# VCAN (Versican core protein), Sus scrofa

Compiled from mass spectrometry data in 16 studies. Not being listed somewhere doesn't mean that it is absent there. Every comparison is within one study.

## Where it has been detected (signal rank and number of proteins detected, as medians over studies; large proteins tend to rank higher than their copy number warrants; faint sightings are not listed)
caudate nucleus — no. 110 of 5100 (1 study)
breast — no. 230 of 2200 (1 study)
cerebral cortex — no. 360 of 4600 (1 study)
right atrium — no. 480 of 5200 (1 study)
left atrium — no. 500 of 5200 (1 study)
granulosa cells — no. 580 of 4300 (1 study)
cerebrospinal fluid — no. 280 of 740 (1 study)
lung — no. 830 of 6100 (1 study)
vocal fold — no. 510 of 1600 (1 study)
right ventricle — no. 990 of 5000 (1 study)
fermented sausage (Sus scrofa with Lactococcus lactis) — no. 680 of 1900 (1 study)
left ventricle — no. 1200 of 5000 (1 study)
longissimus dorsi muscle — no. 1500 of 5100 (1 study)
heart left ventricle — no. 1400 of 3500 (1 study)
lung — no. 1500 of 4600 (1 study)
heart — no. 1300 of 2400 (1 study)
lung lower lobe — no. 2000 of 3200 (1 study)
lung upper lobe — no. 2000 of 2900 (1 study)
endometrium — no. 2900 of 5100 (1 study)
pancreas — no. 3700 of 6000 (1 study)

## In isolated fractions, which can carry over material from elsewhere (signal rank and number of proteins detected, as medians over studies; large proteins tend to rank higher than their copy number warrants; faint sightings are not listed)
breast, decellularized extracellular matrix — no. 140 of 1300 (1 study)

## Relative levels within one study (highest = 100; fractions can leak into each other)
left atrium 100, right atrium 95, right ventricle 31, left ventricle 26

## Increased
abdominal sepsis with early APRV vs sham laparotomy [blood plasma of female Yorkshire pigs depleted of abundant proteins, 36 h into the experiment]: 2.4x (n=4)
Duchenne muscular dystrophy model (DMD exon 52 deletion) vs wild type [skeletal muscle (tibialis cranialis) of 3.5-month-old pigs]: 3.9x (n=3)

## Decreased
6 months vs 0 months old, small-body Lijiang pigs [longissimus dorsi muscle of small-body Lijiang pigs]: 1.5x (n=3)

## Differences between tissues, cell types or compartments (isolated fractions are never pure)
left atrium vs left ventricle [heart tissue biopsies of pigs]: 3.5x higher (n=3)